Chlamydomonas reinhardtii PGH1, Enolase

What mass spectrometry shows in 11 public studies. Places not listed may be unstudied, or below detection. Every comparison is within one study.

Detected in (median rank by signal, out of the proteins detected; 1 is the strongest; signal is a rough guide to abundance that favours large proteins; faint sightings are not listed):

  cultured cells  rank 53 of 1600 (8 studies, middle half 40 to 74)

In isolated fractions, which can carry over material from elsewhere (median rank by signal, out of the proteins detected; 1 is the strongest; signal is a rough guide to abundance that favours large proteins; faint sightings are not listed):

  flagella, membrane and matrix  rank 8 of 560 (1 study)
  cultured cells, culture medium  rank 26 of 690 (1 study)
  cultured cells, thylakoid membranes  rank 360 of 1300 (1 study)